Title: Mocs2 Molybdopterin synthase catalytic subunit in Rattus norvegicus

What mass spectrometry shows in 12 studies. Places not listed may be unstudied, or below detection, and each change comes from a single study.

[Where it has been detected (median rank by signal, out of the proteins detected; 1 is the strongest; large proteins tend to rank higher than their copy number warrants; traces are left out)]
* left ventricle  rank 2400 of 5400 (1 study)
* PC12 cells  rank 2400 of 3900 (1 study)
* liver  rank 2600 of 4100 (5 studies, 1600 to 4600)
* right ventricle  rank 3200 of 5300 (1 study)
* INS-1E cells  rank 4800 of 10000 (1 study)
* heart  rank 4100 of 6400 (3 studies, 2300 to 4200)

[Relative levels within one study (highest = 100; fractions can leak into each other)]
* fractions of INS-1E cells: cytoplasm 100, whole 42

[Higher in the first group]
* hearts of young Sprague-Dawley rats, males and females pooled; doxorubicin vs saline: 1.9-fold (n=6)
* primary cells from DMBA-induced mammary tumours of female Wistar rats, expanded in culture; 3D spheroid culture vs 2D monolayer culture: 2.2-fold (n=5)

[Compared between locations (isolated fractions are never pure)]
* Rattus norvegicus INS-1E cells; cytoplasm vs total lysate: 1.9-fold higher (n=3)
* Rattus norvegicus INS-1E cells; membrane fraction vs total lysate: quantified only in total (n=3)
* heart tissue of rats; left atrium vs left ventricle: 4-fold lower (n=3)